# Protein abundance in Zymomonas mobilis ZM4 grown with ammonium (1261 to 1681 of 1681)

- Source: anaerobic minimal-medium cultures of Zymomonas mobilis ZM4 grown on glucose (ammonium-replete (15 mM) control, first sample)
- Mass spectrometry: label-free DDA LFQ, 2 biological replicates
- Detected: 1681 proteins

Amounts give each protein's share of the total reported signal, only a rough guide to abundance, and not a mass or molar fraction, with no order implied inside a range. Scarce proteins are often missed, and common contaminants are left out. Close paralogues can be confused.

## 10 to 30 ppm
- dxs1 1-deoxy-D-xylulose-5-phosphate synthase 1
- hrcA Heat-inducible transcription repressor HrcA
- lexA LexA repressor
- nifW Nitrogenase-stabilizing/protective protein NifW
- plsY Glycerol-3-phosphate acyltransferase
- rlmH Ribosomal RNA large subunit methyltransferase H
- rnhA Ribonuclease H
- rnhB Ribonuclease HII
- ssuB Aliphatic sulfonates import ATP-binding protein SsuB
- tatB Sec-independent protein translocase protein TatB
- tilS tRNA(Ile)-lysidine synthase
- truA tRNA pseudouridine synthase A
- ybeY Endoribonuclease YbeY
- ZMO0012 Heme chaperone HemW
- ZMO0018
- ZMO0020 LUD domain-containing protein
- ZMO0028 Restriction endonuclease
- ZMO0054 Transcriptional regulator, MarR family
- ZMO0059 Glycerate kinase
- ZMO0084 CheX protein
- ZMO0101 NAD-dependent epimerase/dehydratase
- ZMO0112 PepSY domain-containing protein
- ZMO0175 Uncharacterized protein
- ZMO0195 N-acetylmuramoyl-L-alanine amidase
- ZMO0208 GCN5-related N-acetyltransferase
- ZMO0230 ABC transporter related protein
- ZMO0243 Uncharacterized protein
- ZMO0250 Response regulator receiver protein
- ZMO0254 Type I secretion system ATPase
- ZMO0264 Aspartyl protease
- ZMO0267 Aspartyl protease
- ZMO0269 Uncharacterized protein
- ZMO0271
- ZMO0274 RNA polymerase sigma-54 factor
- ZMO0277 Lipopolysaccharide export system protein LptC
- ZMO0290 DUF445 domain-containing protein
- ZMO0293 Sugar transporter
- ZMO0307 Capsule polysaccharide biosynthesis protein
- ZMO0313 L-2-amino-thiazoline-4-carboxylic acid hydrolase-like protein
- ZMO0321 dihydrofolate reductase
- ZMO0336 Heat shock protein DnaJ domain protein
- ZMO0343 Probable branched-chain-amino-acid aminotransferase
- ZMO0347
- ZMO0349 UPF0301 protein ZMO0349
- ZMO0360
- ZMO0371 Aspartate racemase
- ZMO0383 Uncharacterized protein
- ZMO0400 Uncharacterized protein
- ZMO0403 Ppx/GppA phosphatase
- ZMO0416
- ZMO0447 Uncharacterized protein
- ZMO0456 Ferredoxin
- ZMO0469 Uncharacterized protein
- ZMO0471 Transcriptional regulator, LysR family
- ZMO0479 Peptidoglycan-binding LysM
- ZMO0480 histidine kinase
- ZMO0488 Lipoprotein
- ZMO0496 Surface antigen (D15)
- ZMO0500 AcrB/AcrD/AcrF family protein
- ZMO0502 Uncharacterized protein
- ZMO0513 Phosphoesterase PA-phosphatase related protein
- ZMO0547 Chloride channel core
- ZMO0571 Binding-protein-dependent transport systems inner membrane component
- ZMO0573 Glutaredoxin, GrxB family
- ZMO0581 Major facilitator superfamily MFS_1
- ZMO0588 Lipopolysaccharide assembly protein A domain-containing protein
- ZMO0591 NifU-like involved in Fe-S cluster formation
- ZMO0616 MotA/TolQ/ExbB proton channel
- ZMO0622 Uncharacterized protein
- ZMO0638 Uncharacterized protein
- ZMO0639 Uncharacterized protein
- ZMO0647
- ZMO0653 PurR-regulated permease PerM
- ZMO0663 DNA repair protein RadC
- ZMO0665 YnbE-like lipoprotein
- ZMO0674 Cupin domain-containing protein
- ZMO0680
- ZMO0681 CRISPR-associated helicase Cas3 family
- ZMO0686 Signal transduction protein
- ZMO0688 Auxin Efflux Carrier
- ZMO0698 Uncharacterized protein
- ZMO0703 Acyl-peptide hydrolase
- ZMO0754 Sterol-binding domain protein
- ZMO0774 Transcriptional regulator, LysR family
- ZMO0800 ABC transporter related protein
- ZMO0809 UPF0235 protein ZMO0809
- ZMO0818 6-carboxy-5,6,7,8-tetrahydropterin synthase
- ZMO0824 Uncharacterized protein
- ZMO0860 Ferredoxin
- ZMO0866 Cation diffusion facilitator family transporter
- ZMO0880 histidine kinase
- ZMO0892 Helicase c2
- ZMO0893 Beta-lactamase
- ZMO0894 NERD domain protein
- ZMO0947 Glycosyl transferase family 2
- ZMO0950 GCN5-related N-acetyltransferase
- ZMO0956 Ubiquinol-cytochrome c reductase iron-sulfur subunit
- ZMO0966 Drug resistance transporter, EmrB/QacA subfamily
- ZMO0969 Xanthine/uracil/vitamin C permease
- ZMO0972 Hopanoid biosynthesis associated glycosyl transferase protein HpnI
- ZMO0981 ABC transporter related protein
- ZMO0996 MscS Mechanosensitive ion channel
- ZMO0998
- ZMO1007 Uncharacterized protein
- ZMO1027 Anaerobic ribonucleoside-triphosphate reductase activating protein
- ZMO1042 TPM domain-containing protein
- ZMO1048 Phosphate transport system permease protein
- ZMO1049 Phosphate transport system permease protein PstA
- ZMO1061 Sigma54 specific transcriptional acivator, PspF, Fis family
- ZMO1065 Phage shock protein C, PspC
- ZMO1095 MazG family protein
- ZMO1101 tRNA threonylcarbamoyladenosine biosynthesis protein TsaE
- ZMO1102 histidine kinase
- ZMO1131 Cyclase/dehydrase
- ZMO1143 Chloramphenicol acetyltransferase
- ZMO1159 CDP-diacylglycerol--serine O-phosphatidyltransferase
- ZMO1169 ATPase BadF/BadG/BcrA/BcrD type
- ZMO1170 Antibiotic biosynthesis monooxygenase
- ZMO1185 Uracil-DNA glycosylase superfamily
- ZMO1216 histidine kinase
- ZMO1242 Uncharacterized protein ZMO1242
- ZMO1252 Cytochrome c biogenesis factor-like protein
- ZMO1255 Cytochrome c assembly protein
- ZMO1295
- ZMO1308 DNA polymerase III chi subunit HolC
- ZMO1317 Thymidylate kinase
- ZMO1336 Transcriptional regulator, LysR family
- ZMO1373 Uncharacterized protein
- ZMO1377 OmpL-like beta-barrel porin-2
- ZMO1380 Transcriptional regulator, AraC family
- ZMO1390 Phosphatidate cytidylyltransferase
- ZMO1394 Permease YjgP/YjgQ family protein
- ZMO1399 Fatty acid hydroxylase
- ZMO1414 Peptidase M22 glycoprotease
- ZMO1419
- ZMO1425 Thiamine monophosphate synthase
- ZMO1426 DNA repair protein RadC
- ZMO1438 Transcriptional regulator, AsnC family
- ZMO1447 GumN family protein
- ZMO1448 Uncharacterized protein
- ZMO1461 Aminoglycoside phosphotransferase
- ZMO1465 Serine transporter
- ZMO1467 ABC-2 type transporter
- ZMO1470 Transglycosylase domain protein
- ZMO1476 Uncharacterized protein
- ZMO1477 Uncharacterized protein
- ZMO1510
- ZMO1512 ABC transporter related protein
- ZMO1524 EamA domain-containing protein
- ZMO1540 FeoA family protein
- ZMO1568 TonB-dependent receptor
- ZMO1574 Transcriptional regulator, LysR family
- ZMO1578 Short-chain dehydrogenase/reductase SDR
- ZMO1579 Hydrolases of the alpha/beta superfamily K06889
- ZMO1584
- ZMO1591 Phospholipid/cholesterol/gamma-HCH transport system permease protein
- ZMO1603 Beta-lactamase hydrolase-like protein phosphatase-like domain-containing protein
- ZMO1624 Mg chelatase, subunit ChlI
- ZMO1628 PepSY-associated TM helix domain protein
- ZMO1633 DUF2628 domain-containing protein
- ZMO1647 2-amino-4-hydroxy-6-hydroxymethyldihydropteridine pyrophosphokinase
- ZMO1650 Beta-lactamase
- ZMO1655 Antioxidant, AhpC/TSA family protein
- ZMO1670 Uncharacterized protein
- ZMO1672 Uncharacterized protein
- ZMO1677 Adenine DNA glycosylase
- ZMO1680 Extensin family protein
- ZMO1682 Aminotransferase
- ZMO1696 Zinc-type alcohol dehydrogenase-like protein
- ZMO1697 Transcriptional regulator, HxlR family
- ZMO1700 Uncharacterized protein
- ZMO1729 DUF2794 domain-containing protein
- ZMO1735 Glycosyl transferase group 1
- ZMO1786 Uncharacterized protein
- ZMO1809
- ZMO1811
- ZMO1831 NifQ family protein
- ZMO1835 Homocitrate synthase
- ZMO1837 Putative pyrophosphorylase ModD
- ZMO1841 Positive regulator of sigma E, RseC/MucC
- ZMO1853 Dihydrodipicolinate synthetase
- ZMO1855 Glutamine amidotransferase class-I
- ZMO1859 Carbohydrate-selective porin OprB
- ZMO1868 Biotin/acetyl-CoA-carboxylase ligase
- ZMO1883 D-isomer specific 2-hydroxyacid dehydrogenase NAD-binding protein
- ZMO1916 Uncharacterized protein
- ZMO1921
- ZMO1923 Sulfatase
- ZMO1944 Transcriptional regulator, GntR family with aminotransferase domain
- ZMO1950 Aminotransferase
- ZMO1960 Uncharacterized protein
- ZMO1961 DUF2336 domain-containing protein
- ZMO1974 Transcriptional regulator, ArgP, LysR family
- ZMO1979 Chromosome partitioning protein ParA
- ZMO2005 ATP synthase protein I
- ZMO2012 Carrier domain-containing protein
- ZMO2021 DUF2474 domain-containing protein
- ZMO2023 peptidoglycan lytic exotransglycosylase
- ZMO2026 Uncharacterized protein
- ZMOp102
- ZMOp105
- ZMOp108
- ZMOp201
- ZMOp205
- ZMOp206
- ZMOp211
- ZMOp218
- ZMOp219
- ZMOp226
- ZMOp229
- ZMOp312
- ZMOp327
- ZMOp329
- ZMOp331
- ZMOp338
- ZMOp410
- ZMOp413
- ZMOp415
- ZMOp416
- ZMOp421
- ZMOp425
- ZMOp431

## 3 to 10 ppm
- ccmA Cytochrome c biogenesis ATP-binding export protein CcmA
- cheD Probable chemoreceptor glutamine deamidase CheD
- panB1 3-methyl-2-oxobutanoate hydroxymethyltransferase 1
- recR Recombination protein RecR
- uvrC UvrABC system protein C
- yacG DNA gyrase inhibitor YacG
- ZMO0023 Transcriptional regulator, AsnC family
- ZMO0033 UPF0260 protein ZMO0033
- ZMO0036 DUF1491 family protein
- ZMO0064 Carbohydrate-selective porin OprB
- ZMO0069 Major tail tube protein
- ZMO0132 Sel1 domain protein repeat-containing protein
- ZMO0192 Peptidase M48 Ste24p
- ZMO0213 Outer membrane autotransporter barrel domain protein
- ZMO0222 DUF1330 domain-containing protein
- ZMO0228 Polysaccharide biosynthesis protein
- ZMO0233 SnoaL-like domain-containing protein
- ZMO0263 Aspartyl protease
- ZMO0265 Uncharacterized protein
- ZMO0266 Uncharacterized protein
- ZMO0268 Uncharacterized protein
- ZMO0296
- ZMO0331 Murein endopeptidase K
- ZMO0377 DNA-3-methyladenine glycosylase II
- ZMO0380 Portal protein
- ZMO0389 Constituent protein
- ZMO0390 Uncharacterized protein
- ZMO0394 Uncharacterized protein
- ZMO0395 Uncharacterized protein
- ZMO0398 Uncharacterized protein
- ZMO0406 Transport permease protein
- ZMO0413 YggT family protein
- ZMO0417 ABC3 transporter permease C-terminal domain-containing protein
- ZMO0418 DUF218 domain-containing protein
- ZMO0422 Transcriptional regulator, BadM/Rrf2 family
- ZMO0428 FeS assembly SUF system protein
- ZMO0440 Uncharacterized protein
- ZMO0446 Probable alginate O-acetylase AlgI
- ZMO0448 Cell wall hydrolase SleB
- ZMO0477 Uncharacterized protein
- ZMO0481 Uncharacterized protein
- ZMO0484 Protein MgtC
- ZMO0494 Bcr/CflA family efflux transporter
- ZMO0506 Class I peptide chain release factor
- ZMO0546 Sulphate transporter
- ZMO0617 OmpA-like domain-containing protein
- ZMO0632
- ZMO0641 Flagellar hook-length control protein-like C-terminal domain-containing protein
- ZMO0646 Flagellar protein
- ZMO0650 Type III secretion exporter
- ZMO0678 Nitroreductase
- ZMO0705 Regulatory protein RecX
- ZMO0718
- ZMO0793 Uncharacterized protein
- ZMO0841 Chloride channel core
- ZMO0901 Phage protein
- ZMO0930 DUF2570 domain-containing protein
- ZMO0941 NAD-dependent epimerase/dehydratase
- ZMO0957 Cytochrome b
- ZMO0967 Na+ dependent nucleoside transporter domain protein
- ZMO0975 Conserved hypothetical membrane spanning protein
- ZMO0978 Periplasmic binding protein
- ZMO1001 Amino acid/peptide transporter
- ZMO1069 Heat shock protein DnaJ domain protein
- ZMO1083 Cellulose synthase catalytic subunit [UDP-forming]
- ZMO1088
- ZMO1094 Beta-lactamase domain protein
- ZMO1112
- ZMO1126 Transcriptional regulator, Fis family
- ZMO1151 Phosphatidate cytidylyltransferase
- ZMO1176 histidine kinase
- ZMO1196 Major facilitator superfamily MFS_1
- ZMO1205 Uncharacterized protein
- ZMO1206 Transcriptional regulator, LysR family
- ZMO1213 Uncharacterized protein
- ZMO1218
- ZMO1254 Redoxin domain protein
- ZMO1286 Sorbitol dehydrogenase small subunit
- ZMO1304 YbjN domain-containing protein
- ZMO1316 Polysaccharide biosynthesis protein
- ZMO1324 HPr kinase
- ZMO1337 Putative quercetin 2,3-dioxygenase ZMO1337
- ZMO1382 Aminotransferase class-III
- ZMO1395 N-formylglutamate amidohydrolase
- ZMO1413 Ribosomal-protein-alanine acetyltransferase
- ZMO1428 Diacylglycerol kinase catalytic region
- ZMO1440 Porin domain-containing protein
- ZMO1450 Deoxyribodipyrimidine photo-lyase
- ZMO1456 Lysine exporter protein (LYSE/YGGA)
- ZMO1567 Aminoglycoside phosphotransferase
- ZMO1572 Cytochrome d ubiquinol oxidase, subunit II
- ZMO1582 Uracil-DNA glycosylase superfamily
- ZMO1587 Uncharacterized protein
- ZMO1607 Septum formation initiator
- ZMO1639
- ZMO1648 Type-5 uracil-DNA glycosylase
- ZMO1665 Peptidase M23
- ZMO1711 PurR-regulated permease PerM
- ZMO1778 DUF475 domain-containing protein
- ZMO1787 Uncharacterized protein
- ZMO1793 Transcriptional regulator, LysR family
- ZMO1822 TonB-dependent siderophore receptor
- ZMO1832 Iron-sulfur cluster assembly accessory protein
- ZMO1833 Nitrogen-fixing NifU domain protein
- ZMO1846 ABC transporter related protein
- ZMO1854 Transcriptional regulator, GntR family with aminotransferase domain
- ZMO1857 Transcriptional regulator, LysR family
- ZMO1860 VIT family protein
- ZMO1902 Uroporphyrinogen III synthase HEM4
- ZMO1945 Phenazine biosynthesis protein PhzF family
- ZMO1946 Short-chain dehydrogenase/reductase SDR
- ZMO1947 Endoribonuclease L-PSP
- ZMO1949 Ribosyldihydronicotinamide dehydrogenase (Quinone)
- ZMOp101
- ZMOp107
- ZMOp216
- ZMOp227
- ZMOp309
- ZMOp311
- ZMOp318
- ZMOp324
- ZMOp330
- ZMOp344
- ZMOp404
- ZMOp406
- ZMOp411
- ZMOp427
- ZMOp430

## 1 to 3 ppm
- lgt Phosphatidylglycerol--prolipoprotein diacylglyceryl transferase
- ZMO0055 Probable membrane transporter protein
- ZMO0099 Major facilitator superfamily MFS_1
- ZMO0203 Transcriptional regulator, MerR family
- ZMO0302 Uncharacterized arylsulfate sulfotransferase-like protein involved in siderophore biosynthesis
- ZMO0319 WGR domain protein
- ZMO0373 HTH cro/C1-type domain-containing protein
- ZMO0381 Uncharacterized protein
- ZMO0566 Major facilitator superfamily MFS_1
- ZMO0569 Succinate dehydrogenase, cytochrome b subunit
- ZMO0590 Colicin V production protein
- ZMO0595 Uncharacterized protein
- ZMO0699 Uncharacterized protein
- ZMO0737
- ZMO0751 Mov34/MPN/PAD-1 family protein
- ZMO0789 TonB-dependent receptor
- ZMO0795 TonB-dependent receptor plug
- ZMO0799 ABC-2 type transporter
- ZMO0822 Uncharacterized protein
- ZMO0849 Alg9 family protein mannosyltransferase
- ZMO0929 Uncharacterized protein
- ZMO0959
- ZMO1165 Amidophosphoribosyltransferase
- ZMO1253 Cytochrome c-type biogenesis protein
- ZMO1258
- ZMO1296 Uncharacterized protein
- ZMO1372 Short-chain dehydrogenase/reductase SDR
- ZMO1464 Uncharacterized protein
- ZMO1545 Heat shock protein DnaJ domain protein
- ZMO1784 Uncharacterized protein
- ZMO1819 NifZ family protein
- ZMO1838 TOBE domain protein
- ZMO1849 Alginate export domain-containing protein
- ZMO1920 Sulfur globule protein
- ZMO1948 YbaK/prolyl-tRNA synthetase associated region
- ZMO2033 Transcriptional regulator, XRE family
- ZMO2038 Medium/long-chain acyl-CoA thioesterase YigI
- ZMOp122
- ZMOp217
- ZMOp222
- ZMOp236
- ZMOp237
- ZMOp240
- ZMOp306
- ZMOp313
- ZMOp323
- ZMOp337

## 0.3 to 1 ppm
- uppP Undecaprenyl-diphosphatase
- ZMO0100 Transcriptional regulator, HxlR family
- ZMO0109 Glycosyltransferase RgtA/B/C/D-like domain-containing protein
- ZMO0214 MATE efflux family protein
- ZMO0324
- ZMO0357 Rod shape-determining protein MreD
- ZMO0388 Uncharacterized protein
- ZMO0397 Uncharacterized protein
- ZMO0501 GtrA family protein
- ZMO0932 Secretion activator protein
- ZMO0982 Binding-protein-dependent transport systems inner membrane component
- ZMO1114 Type-4 uracil-DNA glycosylase
- ZMO1457 Lysosomal dipeptide transporter MFSD1
- ZMO1487 Diguanylate phosphodiesterase
- ZMO1493 VTT domain-containing protein
- ZMO1681 Uncharacterized transporter ZMO1681
- ZMO1851 Flavodoxin
- ZMO2008 Binding-protein-dependent transport systems inner membrane component
- ZMO2009 DUF465 domain-containing protein
- ZMOp119
- ZMOp210
- ZMOp343

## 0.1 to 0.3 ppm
- ZMO0934 Uncharacterized protein
- ZMO1631 TonB-dependent siderophore receptor